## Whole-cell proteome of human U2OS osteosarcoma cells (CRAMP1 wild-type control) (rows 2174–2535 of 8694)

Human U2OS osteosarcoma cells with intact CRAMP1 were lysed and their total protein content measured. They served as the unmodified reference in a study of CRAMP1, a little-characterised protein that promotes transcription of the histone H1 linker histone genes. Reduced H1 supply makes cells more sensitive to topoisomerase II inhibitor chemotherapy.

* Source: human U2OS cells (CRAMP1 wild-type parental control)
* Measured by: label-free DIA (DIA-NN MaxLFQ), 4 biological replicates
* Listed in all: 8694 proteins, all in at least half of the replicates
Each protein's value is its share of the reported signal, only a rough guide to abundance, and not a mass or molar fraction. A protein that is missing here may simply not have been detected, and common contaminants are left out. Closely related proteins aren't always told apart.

symbol,share (ppm)
PREB,63
DNAJC19,63
POLDIP3,63
MPDU1,62
TSR1,62
HBS1L,62
MRRF,62
EHBP1L1,62
EXOC4,62
TP53BP2,62
ALG8,62
DHRS7,62
RNF2,62
PIN4,62
SLC4A1AP,62
FOXK1,62
PIK3C3,62
TUBGCP2,62
NUMB,62
CYFIP2,62
SLC12A4,62
RBIS,62
ZNF608,62
RAB8B,62
LRRC57,62
HMGCL,62
MAD2L1,62
RPS6KA1,62
CTU2,62
NRBP1,62
KIF2A,62
CD63,62
MRPL57,62
WDR70,62
STK24,61
ZC3H15,61
MOB4,61
MAP3K20,61
PDXP,61
DLG1,61
PIH1D1,61
CNN1,61
GTF2E2,61
SPTLC2,61
NXF1,61
YTHDF1,61
AGO2,61
PFKFB2,61
LAMB1,61
MYOF,61
PATL1,61
MRPL22,61
SNRPB2,61
SPATA20,61
NEMF,61
DHCR24,61
GALNT2,61
EFL1,61
NDUFS5,61
ARMT1,61
UBA2,61
NDUFB8,61
LRPAP1,61
PIGT,61
ACAA1,61
SYAP1,60
CIT,60
VPS33B,60
EIF4E2,60
PDHX,60
TMX3,60
CLINT1,60
COQ6,60
PSMF1,60
PRPF38B,60
RTCA,60
ACYP1,60
PRPF4,60
PNN,60
MRPL58,60
TCP11L1,60
ASAP1,60
DKC1,60
TMPO,60
LNPK,60
PACS1,60
LANCL1,60
MFN2,60
BPNT1,60
HLA-C,60
NEDD4,60
RBM42,60
CHMP5,60
MON2,60
TPST2,60
NMD3,60
TJP1,60
HYDIN,60
PLSCR1,60
CHMP1B,60
PRKRA,59
BICD2,59
DPP9,59
SPAG5,59
TNPO2,59
ASAH1,59
MINPP1,59
MRPS10,59
PPP6R3,59
ITGA5,59
CDC42EP1,59
TOE1,59
MED14,59
G3BP2,59
HTT,59
DDAH1,59
THNSL1,59
ERG28,59
PRCC,59
HSF1,59
BUD31,59
RALY,59
GOSR1,59
OSGEPL1,59
NMT2,58
SUPT4H1,58
PKN2,58
SRC,58
SNX8,58
ZC2HC1A,58
PELO,58
FASTKD5,58
UPF2,58
CAB39,58
ADAR,58
L3HYPDH,58
IGF1R,58
CERS2,58
CWC15,58
PPP4C,58
ROCK2,58
PACSIN2,58
FAM91A1,58
CREBBP,58
RPA3,58
EPS15L1,58
ROCK1,58
PRAME,58
SLC25A15,58
DLGAP5,58
TPP2,58
AP3D1,58
PPP1R10,58
TSN,58
EXOC3,57
MPC2,57
NDUFA10,57
DCAF7,57
SELENOF,57
NECTIN2,57
TARS2,57
ATP5PD,57
PWP2,57
SEC24B,57
TUT4,57
SH3GLB2,57
GTF2F1,57
LRRC8E,57
HMCES,57
IK,57
LSG1,57
UBTF,57
ECH1,57
B3GAT3,57
PC,57
RAB11FIP1,57
TRRAP,57
WDR55,57
PUS1,57
ARHGEF1,57
NDUFS8,56
VTI1B,56
ZWILCH,56
AGL,56
CCDC93,56
CHMP3,56
PKP2,56
FHL2,56
DCUN1D5,56
WIPI2,56
DDX23,56
SNTB2,56
NXT1,56
IRF2BPL,56
GLMN,56
SEPTIN6,56
INTS13,56
MAVS,56
ZNF185,56
ERAL1,56
FAM210A,56
YAP1,56
RAB11FIP5,56
NAB2,56
EPS8L2,56
FAM120A,56
GPKOW,55
UQCRB,55
DNAAF5,55
ARHGAP29,55
PDCL,55
HEATR1,55
FLOT2,55
CMSS1,55
NDUFAF2,55
TBK1,55
NUP133,55
RNF123,55
RAC2,55
IQGAP3,55
COMMD2,55
PAXBP1,55
RRAGC,55
CPSF1,55
MTCH1,55
SOX9,55
FLII,55
ACTBL2,55
SEC14L2,55
SRSF5,55
KDM3B,55
RABL6,55
CSRP2,55
EXOSC1,55
LPP,55
POFUT1,55
HMBS,55
RELCH,55
RAB5A,55
CD70,55
UCK1,55
DGKA,55
PRMT3,55
IGF2R,55
CNOT3,55
EHD2,55
H3-3A,55
CLASP1,55
SMARCA4,55
RPAP1,54
RHOG,54
IPO8,54
YARS2,54
KGD4,54
TRAPPC1,54
USP9X,54
ANKFY1,54
COPS7A,54
SMARCA5,54
MGAT2,54
MRPS35,54
RPAP3,54
ATP6AP2,54
NEU1,54
HGH1,54
POLR2G,54
TPM2,54
MRPS26,54
KCT2,54
POLA2,54
DBR1,54
CDC73,54
MRPL47,54
TBC1D22A,54
MRPS25,54
MT-ND5,54
ARAP1,54
THOC6,54
PFDN4,54
TTI2,54
TEX10,54
ANXA8L1,53
SIN3A,53
TGFBI,53
GPAT3,53
FAM114A2,53
TRMT6,53
SP100,53
NUP35,53
CORO7,53
PRPF31,53
NGRN,53
GTF2I,53
RPS6KB1,53
WASH3P/WASH2P,53
PCID2,53
SRGAP2,53
VAMP7,53
UBE2S,53
DNAJA2,53
TXNDC15,53
MAIP1,53
NENF,53
POGLUT3,53
FIS1,53
MRPL9,53
BCAS2,53
RIN1,53
COL6A2,53
PLD3,53
YTHDF3,53
ARSA,53
PARD6B,53
PSMG3,53
RAB31,53
TFB2M,53
MRPL44,53
ACADSB,53
NSUN5,53
NT5DC2,53
FMNL3,52
EPM2AIP1,52
DNAJB5,52
HEATR6,52
THOP1,52
PPM1A,52
C2CD5,52
ADAM17,52
PPP1R21,52
SLK,52
SHTN1,52
UBQLN2,52
SH3GL1,52
MDN1,52
SFSWAP,52
MAN2B1,52
BDH2,52
DFFA,52
ERCC3,52
VPS13C,52
SNX11,52
TRIO,52
UCK2,52
SEC24D,52
HNRNPH2,52
APP,51
INPPL1,51
VPS36,51
SAMD9,51
GIT2,51
GTF3C3,51
UPP1,51
DCPS,51
PTK2,51
NUDT11,51
CAP2,51
HAPLN3,51
POLR2E,51
UBA3,51
NOC3L,51
LTV1,51
BIRC6,51